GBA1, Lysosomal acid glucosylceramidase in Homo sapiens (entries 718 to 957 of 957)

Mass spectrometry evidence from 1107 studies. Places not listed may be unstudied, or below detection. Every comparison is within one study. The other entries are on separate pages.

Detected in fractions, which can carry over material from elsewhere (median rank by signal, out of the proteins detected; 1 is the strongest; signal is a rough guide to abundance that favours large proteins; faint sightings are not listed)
* retina, lysis buffer extract | rank 990 of 4400 (1 study)
* plasma cells, cell surface | rank 950 of 3500 (1 study)
* iPSC-derived astrocytes, culture medium | rank 920 of 3100 (1 study)
* HEK293F cells, microsomes | rank 1000 of 3500 (1 study)
* RPE1 cells, chromatin | rank 1200 of 4600 (1 study)
* IMR-90 cells, soluble fraction | rank 1500 of 7100 (1 study)
* vascular smooth muscle cells, extracellular vesicles | rank 1200 of 3900 (1 study)
* retina, RIPA buffer extract | rank 1300 of 4600 (1 study)
* HCT116 cells, nucleus | rank 1400 of 4700 (1 study)
* HEK293T cells, microsomes | rank 1900 of 6400 (1 study)

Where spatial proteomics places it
* lysosome | U2OS cells, Flp-In 293 cells, MRC-5 cells, fibroblasts, HFFF2 cells, HEK293 cells, SGBS adipocytes, SGBS preadipocytes, iNeurons, A549 cells

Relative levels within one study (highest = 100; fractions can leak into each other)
* biliary tract cancer cell lines 100, central nervous system cancer cell lines 94, autonomic ganglia cancer cell lines 89, skin cancer cell lines 86, down to haematopoietic and lymphoid cancer cell lines 23
* PC-3 cells 100, RERF-LC-KJ cells 51, ABC-1 cells 8
* hCMEC/D3 cells plasma membrane 100, hCMEC/D3 cells crude membranes 74, HBMEC/ciB cells plasma membrane 57, HBMEC/ciB cells crude membranes 43
* BT-549 cells 100, LCC2 cells 69, SK-BR-3 cells 69, HCC1569 cells 68, down to HCC1187 cells 46
* HCC2157 cells 100, BT-549 cells 73, SUM185PE cells 67, MDA-MB-453 cells 51, down to MDA-MB-468 cells 37
* hepatic stellate cells 100, liver sinusoidal endothelial cells 16, Kupffer cells 12, hepatocytes 6
* foreskin fibroblasts 100, embryoid bodies 23, induced pluripotent stem cells 19
* foreskin fibroblasts 100, embryoid bodies 44, embryonic stem cells 34
* foreskin fibroblasts 100, embryoid bodies 39, embryonic stem cells 31
* THP-1 cells 100, PL-21 cells 90, SIG-M5 cells 83, OCI-AML5 cells 81, down to HEL92.1.7 cells 19
* SK-MEL-3 cells 100, G-361 cells 62, SH-4 cells 18, RPMI-7951 cells 18, down to A375 cells 14
* COG-LL-394h cells 100, COG-LL-355h cells 93, NALM-16 cells 79, TMD5 cells 78, down to ALL-SIL cells 28
* TT cells 100, SU.86.86 cells 39, COR-L24 cells 37, KYSE-270 cells 22
* foreskin fibroblasts 100, 2102Ep cells 15
* HUVEC 100, iPSC-derived endothelial cells 78, induced pluripotent stem cells 22
* SK-N-AS cells 100, CAL-33 cells 69, HEK293T cells 52, Jurkat cells 15
* stromal vascular fraction 100, white adipose tissue 52, adipocytes 20
* RPE1 cells 100, U2OS cells 57, HEK293T cells 37, HCT116 cells 29
* PLC/PRF/5 cells 100, Hep3B cells 60, HuH-1 cells 54, HLF cells 49, down to HepG2 cells 12
* SK-MEL-2 cells 100, BLM cells 89, NCI-H1975 cells 57, NCI-H2030 cells 55, down to Jurkat cells 5
* HPAC cells 100, AsPC-1 cells 38, MIA PaCa-2 cells 26, SW1990 cells 20, down to Panc 10.05 cells 15
* GAMG cells 100, HepG2 cells 47, LNCaP cells 39, A549 cells 25, down to Jurkat cells 3
* PLC/PRF/5 cells 100, Hep3B cells 61, HuH-1 cells 54, PH5CH-LTm cells 54, down to HepG2 cells 12
* GIN8 cells 100, astrocytes 86, GIN31 cells 53, GIN28 cells 48
* GIN8 cells membranes 100, GIN31 cells membranes 76, GIN28 cells membranes 42, astrocytes membranes 40
* CaOV3 cells 100, KURAMOCHI cells 67, OVSAHO cells 47, NIH:OVCAR-3 cells 43, down to ES-2 cells 21
* gastric tumor stroma 100, gastric tumor tissue 53, gastric tumor tissue immune cells 13
* NOMO-1 cells 100, MOLM-16 cells 88, K562 cells 48
* BT-549 cells 100, MDA-MB-231 cells 44, MCF10A cells 40
* fractions of HEK293T cells: REEP5-positive ER membrane vesicles 100, microsomes 39, whole 20
* fractions of HEK293T cells: SEC61b-positive ER membrane vesicles 100, microsomes 30, whole 18
* fractions of MDA-MB-231 cells: blebbisomes 100, motile vesicles 80, large extracellular vesicles 47, small extracellular vesicles 42

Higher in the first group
* 6 Gy irradiation (48 h) vs untreated, in PBRM1 knockout cells [human 1BR3-hTERT immortalized fibroblasts]: 1.9x (n=2)
* PeS-9 (4 µM, 48 h) vs DMSO vehicle [human 22Rv1 prostate cancer cells]: 1.5x (n=3)
* gefitinib (48 h) vs untreated, both with control siRNA [human A431 epidermoid carcinoma cells]: 1.5x (n=3)
* NS1 G184R vs NS1 G184 virus (dsRNA-binding mutant, F103/M106 background) [human A549 cells]: 1.6x (n=6)
* RTCB knockout vs non-targeting control, both pre-treated with interferon alpha [human A549 lung adenocarcinoma cells pre-treated with interferon alpha]: 1.8x (n=4)
* bleomycin (60 ug/mL, 72 h) vs DMSO control [human A549 lung adenocarcinoma cells]: 1.5x (n=5)
* 4 Gy ionizing radiation vs unirradiated, both PRDX6 knockdown [human A549 lung carcinoma cells]: 1.7x (n=3)
* EBV infection (2 days) vs uninfected [primary B cells isolated from human peripheral blood and cultured]: 1.5x (n=3)
* EBV infection (4 days) vs uninfected [primary B cells isolated from human peripheral blood and cultured]: 1.5x (n=3)
* EBV infection (7 days) vs uninfected [primary B cells isolated from human peripheral blood and cultured]: 1.6x (n=3)
* EBV infection (14 days) vs uninfected [primary B cells isolated from human peripheral blood and cultured]: 1.9x (n=3)
* BT-549 triple-negative breast cancer cells vs non-tumorigenic MCF-10A cells [human BT-549 breast cancer cells vs human MCF-10A breast epithelial cells]: 2.5x (n=9)
* day 120 vs day 0 of differentiation [human cerebral organoids derived from stem cells]: 1.4x (n=4)
* microsatellite stable colorectal cancer vs healthy colon [newly synthesized secreted proteins in culture medium of patient-derived colon organoids]: 4.1x (n=3)
* 1% O2 vs 20% O2 for 7 days [primary human coronary artery endothelial cells cultured for 7 days]: 1.8x (n=5)
* cortical organoids (IDMA medium) vs undifferentiated iPSCs [10-week cortical organoids differentiated from human induced pluripotent stem cells vs human induced pluripotent stem cells (UCLiOO017-A-1 line)]: 14x (n=3)
* cortical organoids (BrainPhys medium) vs undifferentiated iPSCs [10-week cortical organoids differentiated from human induced pluripotent stem cells vs human induced pluripotent stem cells (UCLiOO017-A-1 line)]: 14x (n=3)
* Torin plus ATR inhibitor vs Torin alone [cultured human cells (FamC set)]: 1.4x (n=4)
* Torin plus ATR inhibitor vs Torin alone [cultured human cells (FamB set)]: 1.4x (n=4)
* conversion into adipocyte-like cells vs non-converted fibroblasts [normal human dermal fibroblasts cultured in vitro]: 1.5x (n=6)
* 30 days of differentiation vs undifferentiated stem cells [human neocortex-derived neuroepithelial stem cell cultures]: 3.1x (n=3)
* 60 days of differentiation vs undifferentiated stem cells [human neocortex-derived neuroepithelial stem cell cultures]: 5.2x (n=3)
* 90 days of differentiation vs undifferentiated stem cells [human neocortex-derived neuroepithelial stem cell cultures]: 3x (n=3)
* 120 days of differentiation vs undifferentiated stem cells [human neocortex-derived neuroepithelial stem cell cultures]: 4.9x (n=2)
* doxycycline-induced EWSR1-FLI1 knockdown vs untreated [human EW-22 Ewing sarcoma cells with doxycycline-inducible EWSR1-FLI1 shRNA]: 1.6x (n=3)
* doxycycline-induced EWSR1-FLI1 knockdown vs untreated [human EW-7 Ewing sarcoma cells with doxycycline-inducible EWSR1-FLI1 shRNA]: 1.7x (n=3)
* differentiated glioma cells vs glioma stem-like cells [conditioned medium of patient-derived human glioblastoma cell lines MGG4, MGG6 and MGG8]: 5.8x (n=3)
* 5 µM DDI199 (48 h) vs untreated [patient-derived GNS166 glioma stem cells]: 2.8x (n=3)
* gefitinib-resistant HCC827/GR vs parental HCC827 [human HCC827 lung adenocarcinoma cells]: 2.3x (n=3)
* ATP5F1B knockout vs wild type [human HEK293 cells]: 1.8x (n=3)
* hypoxia (1% O2, 1 week) vs normoxia (21% O2) [human HEK293 wild-type cells]: 1.5x (n=3)
* cysteine-free medium vs complete medium (24 h) [human HEK293T cells]: 1.5x (n=4)
* MG132 vs DMSO in cysteine-free medium [human HEK293T cells]: 3.1x (n=4)
* MLN4924 vs DMSO in cysteine-free medium [human HEK293T cells]: 2.3x (n=4)
* HNF4A DNA-binding domain deletion vs wild type, at day 9 [hepatic progenitor cells (day 9 of differentiation) derived from human embryonic stem cells]: 1.6x (n=4)
* serum-free substitute vs fetal bovine serum at seeding, 1 week culture [3D spheroids of primary human hepatocytes]: 1.5x (n=4)
* vaccinia virus infection (18 h) vs mock [human HFFF-TERT fibroblasts, cell-surface glycoprotein enrichment]: 1.7x (n=2)
* Torin2 (24 h) vs DMSO [human HMC3 microglial cells]: 1.6x (n=3)
* RSL3 vs vehicle (DMSO) [human HT-1080 fibrosarcoma cells]: 1.6x (n=3)
* PHD2 and GSTP1 double knockout vs control [human HT29 colorectal cancer cells]: 2.3x (n=3)
* replicative senescent vs proliferative [NP-40-insoluble fraction of human IMR90 lung fibroblasts]: 1.7x (n=4)
* replicative senescent vs proliferative, both ATP-supplemented [NP-40-insoluble fraction of human IMR90 lung fibroblasts]: 1.5x (n=4)
* Inflachromene (5 days) vs untreated [proliferative early-passage human IMR90 lung fibroblasts]: 1.6x (n=3)
* serum starvation (0.01% FBS, 1 day) vs complete medium [proliferative early-passage human IMR90 lung fibroblasts]: 1.7x (n=3)
* induced hepatocytes vs iPSCs, both control [induced hepatocytes differentiated from human iPSCs in culture vs human induced pluripotent stem cells]: 2.6x (n=5)
* Ngn2-induced neurons (18 days) vs hiPSCs [human hiPSC-derived Ngn2-induced neurons vs human hiPSCs]: 13x (n=2)
* day 2 vs day 0 of neuronal differentiation [H9 human embryonic stem cells differentiating into induced neurons by NGN2 induction]: 1.6x (n=2)
* day 4 vs day 0 of neuronal differentiation [H9 human embryonic stem cells differentiating into induced neurons by NGN2 induction]: 2.3x (n=2)
* day 6 vs day 0 of neuronal differentiation [H9 human embryonic stem cells differentiating into induced neurons by NGN2 induction]: 2.5x (n=2)
* day 8 vs day 0 of neuronal differentiation [H9 human embryonic stem cells differentiating into induced neurons by NGN2 induction]: 2.4x (n=2); this study has 2 more such comparisons
* 9 days of differentiation vs undifferentiated iPSCs [human iPSC-derived NGN2-induced glial-free excitatory neurons (igNeurons) differentiated from iPSCs]: 3.7x (n=3)
* day 40 neurons vs undifferentiated iPSCs [human iPSC-derived NGN2-induced glial-free excitatory neurons (igNeurons) differentiated from iPSCs]: 4.9x (n=3)
* day 7 of neuronal induction vs undifferentiated iPSCs [human iPSC-derived cells carrying doxycycline-inducible NGN2, cultured feeder-free]: 4.3x (n=3)
* day 14 of neuronal induction vs undifferentiated iPSCs [human iPSC-derived cells carrying doxycycline-inducible NGN2, cultured feeder-free]: 3.7x (n=3)
* aneurysm tissue without thrombus vs control aorta [infrarenal abdominal aorta tissue from human adults]: 3.5x (n=5)
* iPSC-derived endothelial cells (day 21) vs undifferentiated iPSCs [human iPSC-derived endothelial cells vs human induced pluripotent stem cells]: 3.6x (n=3)
* day 17 of differentiation vs day 0 [human induced pluripotent stem cells differentiated into keratinocytes in culture]: 4.3x (n=5)
* day 3 of neuronal differentiation vs undifferentiated iPSCs [human KOLF2.1J iPSCs differentiated into neurons in culture]: 2x (n=5)
* day 7 of neuronal differentiation vs undifferentiated iPSCs [human KOLF2.1J iPSCs differentiated into neurons in culture]: 3.7x (n=5)
* day 10 of neuronal differentiation vs undifferentiated iPSCs [human KOLF2.1J iPSCs differentiated into neurons in culture]: 3x (n=5)
* day 14 of neuronal differentiation vs undifferentiated iPSCs [human KOLF2.1J iPSCs differentiated into neurons in culture]: 2.9x (n=5); this study has 2 more such comparisons
* day 1 vs day 0 of doxycycline-induced NGN3 differentiation [human NGN3-inducible iPSC-derived neurons (NGN3m line) differentiated in culture]: 2x (n=3)
* day 3 vs day 0 of doxycycline-induced NGN3 differentiation [human NGN3-inducible iPSC-derived neurons (NGN3m line) differentiated in culture]: 4.6x (n=3)
* day 5 vs day 0 of doxycycline-induced NGN3 differentiation [human NGN3-inducible iPSC-derived neurons (NGN3m line) differentiated in culture]: 4.8x (n=3)
* day 7 of differentiation vs day 0 iPSCs [human Ff-I01 iPSCs differentiated into hepatocyte-like cells in 2D culture]: 1.8x (n=3)
* day 9 of differentiation vs day 0 iPSCs [human Ff-I01 iPSCs differentiated into hepatocyte-like cells in 2D culture]: 3.9x (n=3)
* day 11 of differentiation vs day 0 iPSCs [human Ff-I01 iPSCs differentiated into hepatocyte-like cells in 2D culture]: 4.3x (n=3)
* day 13 of differentiation vs day 0 iPSCs [human Ff-I01 iPSCs differentiated into hepatocyte-like cells in 2D culture]: 4.8x (n=3); this study has 2 more such comparisons
* apical-out suspension culture vs Matrigel culture, both in differentiation medium for 6 days [human jejunal enteroids derived from adult stem cells]: 2.4x (n=4)
* PMA vs untreated, in SNORD98-inactivated cells [human K562 cells with SNORD98 gene inactivated]: quantified only in SNORD98 KO PMA (n=4)
* imatinib vs untreated in K562 [human K562 chronic myeloid leukemia cells and their imatinib-resistant derivative ImR]: 1.4x (n=4)
* differentiation day 1 (24 h) vs proliferating myoblasts (day -1) [immortalized human KM155C25 skeletal muscle satellite cells]: 1.4x (n=3)
* hepatocellular carcinoma tumor vs adjacent non-tumor tissue [liver tissue from patients with hepatocellular carcinoma]: 10x (n=124)
* hepatocellular carcinoma tumor vs matched adjacent non-tumor tissue [liver tissue of hepatocellular carcinoma patients]: 7.2x (n=8)
* lymphocyte-rich hepatocellular carcinoma vs adjacent normal tissue [formalin-fixed paraffin-embedded liver tissue from patients with hepatocellular carcinoma]: 1.7x (n=13)
* hepatocellular carcinoma tumor vs adjacent non-tumorous liver [immune cell-depleted cell pellets (tumor, hepatocyte and stromal cells) from liver tissue of patients with hepatocellular carcinoma]: 3.8x (n=29)
* MALAT1 knockdown vs negative control [human LM3 hepatocellular carcinoma cells]: 4x (n=3)
* 10 nM R1881 vs ethanol vehicle [human LNCaP cells grown in charcoal-stripped serum medium]: 1.9x (n=3)
* day 15 of differentiation vs day 0, wild type [human LUHMES cells differentiated towards neurons in culture]: 4.3x (n=3)
* lung tumor vs normal tumor-adjacent tissue [lung tissue of non-small cell lung cancer patients]: 1.5x (n=25)
* M1 macrophages vs monocytes [monocyte-derived myeloid cells from healthy human blood donors vs monocytes from healthy human blood donors]: 14x (n=3)
* M2 macrophages vs monocytes [monocyte-derived myeloid cells from healthy human blood donors vs monocytes from healthy human blood donors]: 11x (n=3)
* TGF-β1 (10 days) vs untreated [human MCF10A cells]: 1.6x (n=2)
* cisplatin-resistant vs cisplatin-sensitive [human MDA-MB-231 triple-negative breast cancer cells]: 1.5x (n=3)
* palbociclib (7 days) vs DMSO, in serum-containing medium [human MDA-MB-231 breast cancer cells]: 1.9x (n=2)
* palbociclib (7 days) vs DMSO, serum-free medium for the last 24 h [human MDA-MB-231 breast cancer cells]: 2x (n=3)
* dexamethasone plus spironolactone 10 µM vs solvent control [human MM1.S multiple myeloma cells]: 1.5x (n=4)
* M1 polarization (LPS + IFN-gamma) vs M2 polarization (IL-4 + IL-13) [in vitro polarized macrophages derived from blood monocytes of healthy donors]: 1.9x (n=3)
* ALKAL2 with lorlatinib vs ALKAL2 alone, 24 h [human NB1 neuroblastoma cells]: 1.3x (n=2)
* doxycycline-induced CDS2 knockout vs DMSO vehicle [human OMM2.5 uveal melanoma cells expressing Cas9 with a doxycycline-inducible CDS2 sgRNA]: 1.5x (n=3)
* RMC-7977 (168 h) vs DMSO [human PANC-1 pancreatic cancer cells]: 2x (n=3)
* acinar cell carcinoma vs normal [formalin-fixed paraffin-embedded pancreas tissue from people]: 1.9x (n=9)
* pancreatoblastoma vs normal [formalin-fixed paraffin-embedded pancreas tissue from people]: 2x (n=9)
* 500 nM brequinar (7 days) vs DMSO [human PaTu-8902 pancreatic cancer cells]: 1.5x (n=3)
* 5 uM brequinar (7 days) vs DMSO [human PaTu-8902 pancreatic cancer cells]: 1.6x (n=3)
* day 3 vs day 0 of neuronal induction, 2D culture [human ReNcell neural stem cells differentiated into neurons]: 1.5x (n=2)
* palbociclib 6 days vs 2 days [human RPE1 cells arrested in G1 with palbociclib]: 1.5x (n=3)
* FLCN knockout vs FLCN wild-type [human RPTEC/TERT1 renal proximal tubular epithelial cells]: quantified only in FLCN knockout (n=3)
* 10 µM TBBPA vs DMSO (8 days) [in vitro differentiated human SGBS adipocytes]: 1.7x (n=4)
* retinoic acid (7 days) vs vehicle [human SH-SY5Y neuroblastoma cells]: 1.8x (n=3)
* FT671 vs DMSO, undifferentiated [human SH-SY5Y neuroblastoma cells]: 1.9x (n=3)
* retinoic acid in 10% FBS for 6 days vs undifferentiated [human SH-SY5Y neuroblastoma cells]: 1.8x (n=3)
* retinoic acid in 3% FBS for 6 days vs undifferentiated [human SH-SY5Y neuroblastoma cells]: 1.6x (n=3)
* retinoic acid then retinoic acid plus TPA in 3% FBS for 6 days vs undifferentiated [human SH-SY5Y neuroblastoma cells]: 1.6x (n=3)
* differentiation for 10 days vs undifferentiated, wild type [human SH-SY5Y neuroblastoma cells]: 3.8x (n=3)
* abrocitinib 4 weeks vs before treatment, lesional skin [skin tape strips from adults with moderate-to-severe atopic dermatitis, abrocitinib arm]: 2.4x (n=11)
* oxaliplatin vs untreated, both with OGT knockdown [human SW620 colorectal cancer cells]: 3.9x (n=3)
* day 90 vs day 60 [intact dorsal forebrain-enriched telencephalic organoids grown from human H9 embryonic stem cells]: 1.4x (n=3)
* PMA-differentiated M0 macrophages vs undifferentiated THP-1 monocytes [PMA-differentiated human THP-1 macrophages vs human THP-1 cells]: 6.4x (n=3)
* 2% DMSO vs N2B27 medium without DMSO [human naive pluripotent stem cells differentiated in 2D culture toward trophectoderm]: 3.2x
* prostratin vs untreated [human U1 promonocytic cells latently infected with HIV-1]: 1.5x (n=3)
* temozolomide for 6 days vs untreated [human U251 glioblastoma cells under continuous temozolomide treatment]: 2x (n=5)
* temozolomide for 10 days vs untreated [human U251 glioblastoma cells under continuous temozolomide treatment]: 1.6x (n=5)
* GRASP55 knockout vs wild type [secreted proteins in culture medium of human WI-26 fibroblasts]: 1.5x (n=4)
* aging vs control [human WI-38 fibroblast cells]: 2.9x

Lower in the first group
* CR-1-31-B (10 nM, 36 h) vs DMSO [BRAF-inhibitor-resistant human A375R melanoma cells selected with PLX4032]: 1.6x (n=4)
* SARS-CoV-2 infection vs mock [primary human brain astrocytes cultured from healthy cortical tissue]: 1.5x (n=3)
* HIV-1 and SARS-CoV-2 co-infection vs mock [primary human brain astrocytes cultured from healthy cortical tissue]: 1.5x (n=3)
* 3D culture vs 2D culture [human C3A hepatocellular carcinoma cells]: 3.5x (n=3)
* SARS-CoV-2 infection (24 h) vs mock [human Calu-3 cells]: 1.3x (n=3)
* rosiglitazone vs solvent control [adipocytes differentiated in culture from stromal vascular fraction cells of human subcutaneous adipose tissue]: 1.9x (n=7)
* 3D bioreactor vs 2D plate culture, exomeres [conditioned medium of human DiFi colorectal cancer cells]: quantified only in Exomere 2D (n=3)
* 3D bioreactor vs 2D plate culture, supermeres [conditioned medium of human DiFi colorectal cancer cells]: quantified only in Supermere 2D (n=3)
* STIL vs FOXJ1-negative epithelium [laser-microdissected epithelial cells from human fallopian tube lesions and high-grade serous carcinoma]: 1.8x (n=8)
* LYSET knockout vs wild type [lysosomes purified from human HEK293T cells]: 2.1x (n=3)
* HNF4A DNA-binding domain deletion vs wild type, at day 16 [immature hepatocytes (day 16 of differentiation) derived from human embryonic stem cells]: 2.3x (n=4)
* 25 µM mitragynine (24 h) vs DMSO vehicle [human HT-29 colorectal adenocarcinoma cells]: 1.8x (n=5)
* 50 µM mitragynine (24 h) vs DMSO vehicle [human HT-29 colorectal adenocarcinoma cells]: 1.7x (n=5)
* 5 uM alpha-amanitin (24 h) vs DMSO control [secretome (conditioned medium) of human Huh-7 cells]: 1.5x (n=2)
* iPSC 201B7 vs parental dermal fibroblasts [human induced pluripotent stem cells 201B7 vs human dermal fibroblasts HDF1388 in culture]: 9.5x (n=3)
* passage 0 vs day 17 of differentiation [human induced pluripotent stem cells differentiated into keratinocytes in culture]: 1.6x (n=5)
* chronic BRAF-inhibitor resistant vs parental, both DMSO-treated [human K029A melanoma cells]: 1.7x (n=3)
* MYLIP knockdown vs non-targeting control [lysosomes isolated by Lyso-IP from human K562 CRISPRi cells (total lysosomal extract)]: 1.4x (n=3)
* day 34 vs day 22 of differentiation [kidney organoids differentiated from human induced pluripotent stem cells]: 2.3x (n=3)
* ruxolitinib vs untreated, both in hypoxia (1% O2) [mitochondria isolated from human MCF-7 cells]: 1.7x
* long-term estrogen-deprived (LTED) vs parental, both serum-starved and unstimulated [human MCF7 breast cancer cells]: 2.1x (n=3)
* tamoxifen-resistant (TAMR) vs parental, both serum-starved and unstimulated [human MCF7 breast cancer cells]: 2.3x (n=3)
* long-term estrogen-deprived (LTED) cells in their own estrogen-free medium vs parental cells in normal medium [human MCF7 breast cancer cells]: 1.6x (n=3)
* 100 nM crenolanib vs DMSO control [human MOLM-14 acute myeloid leukemia cells]: 1.3x (n=3)
* enlarged cells vs contact-inhibited cells, both in palbociclib for 6 days [human RPE1 cells arrested in G1 with palbociclib]: 1.4x (n=3)
* West Nile virus infection vs mock [human SK-N-SH neuroblastoma cells]: 1.6x (n=3)
* Semliki Forest virus infection vs mock [human THP-1 cells]: 1.7x (n=4)

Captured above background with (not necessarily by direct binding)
* HA-calnexin pull-down vs HA tag alone, mock-infected [anti-HA pull-downs from human A549 cells constitutively expressing HA-tagged proteins]: quantified only in CNX mock (n=4)
* HA-SARS-CoV ORF8 pull-down vs control pull-down [anti-HA pull-downs from human A549 cells expressing HA-tagged viral proteins]: quantified only in SARS ORF8 (n=4)
* TMEM192-HA Lyso-IP of wild type cells vs cells without HA tag [anti-HA Lyso-IP from human ARPE19 cells]: 33x (n=4)
* RP11-433J24.5 microprotein pull-down vs FLAG control [anti-FLAG pull-downs from human cells expressing FLAG-tagged constructs]: quantified only in RP11-433J24.5 bait (n=3)
* x-alk-TA probe with UV vs without UV [neutravidin pull-downs of clicked probe-labeled proteins from human epithelial cancer cells]: 4.3x (n=4)
* HA lysosome IP vs FLAG control IP, both DMSO-treated [lysosome immunoprecipitates (LysoIP, HA-tagged) from patient-derived glioblastoma stem-like cells vs FLAG-tag control immunoprecipitates from patient-derived glioblastoma stem-like cells]: quantified only in HA DMSO (n=4)
* HA lysosome IP vs FLAG control IP, both mepazine-treated [lysosome immunoprecipitates (LysoIP, HA-tagged) from patient-derived glioblastoma stem-like cells vs FLAG-tag control immunoprecipitates from patient-derived glioblastoma stem-like cells]: quantified only in HA mepazine (n=4)
* wild-type GCase pull-down vs empty vector control [anti-FLAG pull-downs from human Flp-In T-REx HEK293 cells inducibly expressing V5-FLAG-tagged GCase or empty vector]: 18x (n=2)
* E326K GCase pull-down vs empty vector control [anti-FLAG pull-downs from human Flp-In T-REx HEK293 cells inducibly expressing V5-FLAG-tagged GCase or empty vector]: 14x (n=2)
* L444P GCase pull-down vs empty vector control [anti-FLAG pull-downs from human Flp-In T-REx HEK293 cells inducibly expressing V5-FLAG-tagged GCase or empty vector]: 6.7x (n=2)
* ALFA-calnexin pull-down vs empty vector pull-down [anti-ALFA pull-downs from human HEK293T CNX knockout cells]: quantified only in ALFA-CNX (n=3)
* TMEM192-3xHA vs TMEM192-2xFLAG IP, in parental cells [lysosome immunoprecipitations from human 293T cells expressing tagged TMEM192]: 1500x (n=4)
* TMEM192-3xHA vs TMEM192-2xFLAG IP, in TECPR2 mutant cells [lysosome immunoprecipitations from human 293T cells expressing tagged TMEM192]: 700x (n=4)
* biotinylated glycoproteins vs non-biotinylated background, parental cells [culture medium of human 293T cells]: quantified only in PAR secretome (n=4)
* biotinylated glycoproteins vs non-biotinylated background, TECPR2 mutant cells [culture medium of human 293T cells]: 5.2x (n=4)
* VPS72 antibody IP vs GFP antibody IP [native mononucleosome chromatin immunoprecipitates from human HEK293T cells]: quantified only in VPS72 IP (n=2)
* ER-tag anti-HA IP vs control-tag IP [human HEK293T cells expressing EMC3-mScarlet epitope-tag constructs]: quantified only in ER IP (n=3)
* N3pSof probe (200 µM) vs DMSO [probe-labelled protein enrichments from human HEK293T cells]: 2.4x (n=4)
* galectin-9 IP vs isotype IgG IP [anti-galectin-9 immunoprecipitates from human monocyte-derived dendritic cells vs anti-IgG isotype control immunoprecipitates from human monocyte-derived dendritic cells]: quantified only in Gal9 IP (n=3)
* HSP27 immunoprecipitation vs beads-only control [anti-HSP27 immunoprecipitations from human PNT1A non-malignant prostate epithelial cells]: quantified only in HSP27 IP (n=3)

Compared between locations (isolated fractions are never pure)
* embryonal carcinoma cells vs foreskin fibroblasts [Homo sapiens]: 6x lower (n=3)
* late vs early endosomes, infected without amphotericin B [Homo sapiens A549 cells]: 8x higher (n=3)
* primary adipocytes vs stromal vascular fraction [Homo sapiens]: 3.8x lower (n=7)
* density fraction 4 (endo-lysosomal-enriched EVs) vs fraction 1 (plasma membrane-enriched EVs) [extracellular vesicles isolated by density gradient from postmortem brain tissue of individuals with Alzheimer's disease]: 2.3x higher (n=8)
* P1 vs P2 subpopulation [small extracellular vesicles from human cardiac progenitor cell cultures, SEC-separated]: 1.7x lower (n=4)
* membrane/organelle fraction vs cytosol, resting cells [Homo sapiens CD4+ T cells]: 2.6x higher (n=3)
* extracellular vesicles vs input CSF [Homo sapiens cerebrospinal fluid]: 38x higher (n=2, technical repeats)
* fibroblasts vs embryonic stem cells [Homo sapiens]: 4.3x higher (n=3)
* fibroblastic foci vs IPF alveoli [laser-capture microdissected formalin-fixed lung tissue from humans]: 5.3x lower (n=12)
* fibroblasts vs iPSCs [Homo sapiens]: 5.3x higher (n=3)
* foreskin fibroblasts vs H9 embryonic stem cells [Homo sapiens]: 2.9x higher (n=3)
* foreskin fibroblasts vs HS980 embryonic stem cells [Homo sapiens]: 3.2x higher (n=3)
* nuclear vs cytoplasmic fraction, mock-infected [Homo sapiens foreskin fibroblasts]: 4x lower (n=3)
* HBMEC/ciB vs hCMEC/D3 plasma membrane [Homo sapiens plasma membrane]: 1.8x lower (n=3)
* nuclear fraction vs cytoplasmic fraction [Homo sapiens HEK293F cells]: quantified only in cytoplasm input (n=4)
* microsomes vs cell lysate [human HEK293T cells expressing cleavable epitope-tagged REEP5]: 1.8x higher (n=3)
* microsomes vs cell lysate [human HEK293T cells expressing cleavable epitope-tagged SEC61b]: 1.6x higher (n=3)
* hepatic stellate cells vs hepatocytes [Homo sapiens]: 19x higher (n=3)
* HepG2 cells vs PH5CH hepatocytes [Homo sapiens]: 3.1x lower (n=3)
* HT-29 cells vs iPSCs [Homo sapiens]: 1.4x higher (n=3)
* HUVECs vs iPSCs [Homo sapiens]: 4.6x higher (n=3)
* neurites vs somata, wild-type ZNF804A [Homo sapiens iPSC-derived cortical neurons]: 2.1x lower (n=5)
* KURAMOCHI vs NIHOVCAR3 cells [Homo sapiens]: 1.5x higher (n=6)
* KURAMOCHI vs CAOV3 cells [Homo sapiens]: 1.5x lower (n=6)
* liver sinusoidal endothelial cells vs hepatocytes [Homo sapiens]: 2.9x higher (n=3)
* MoVes vs small EVs [extracellular vesicles from human MDA-MB-231 breast cancer cells]: 2x higher (n=3)
* hSYN1::dTomato+ neurons vs SOX2::EGFP+ progenitors at day 60 [Homo sapiens]: 1.5x higher (n=3)
* hSYN1::dTomato+ neurons vs SOX2::EGFP+ progenitors at day 90 [Homo sapiens]: 1.6x higher (n=3)
* hSYN1::dTomato+ neurons vs SOX2::EGFP+ progenitors at day 120 [Homo sapiens]: 1.5x higher (n=3)
* PC3 vs 22RV1 cells, both vehicle controls in full medium [Homo sapiens]: 1.9x lower (n=2)
* RKO cells vs iPSCs [Homo sapiens]: 1.4x higher (n=3)
* SCC-25 cells vs HSC-6 cells [Homo sapiens]: 2.4x higher (n=3)
* fibroblast-like synoviocytes vs mesenchymal stromal cells [Homo sapiens]: 1.5x higher (n=5)
* extracellular vesicles vs whole cell lysate [Homo sapiens trophectoderm stem cells]: 2.3x lower (n=6)
* whole adipose tissue vs stromal vascular fraction [Homo sapiens]: 1.8x lower (n=7)